== D-3-phosphoglycerate dehydrogenase (LOC101246616), Solanum lycopersicum ==

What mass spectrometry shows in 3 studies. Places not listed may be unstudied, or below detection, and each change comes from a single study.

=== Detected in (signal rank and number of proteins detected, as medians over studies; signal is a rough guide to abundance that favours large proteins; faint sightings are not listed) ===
leaf | #200 of 2100 (1 study)
stamen | #610 of 2100 (1 study)

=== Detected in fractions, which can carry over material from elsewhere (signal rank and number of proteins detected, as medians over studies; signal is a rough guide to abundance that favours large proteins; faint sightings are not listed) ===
phloem exudate | #480 of 1900 (1 study)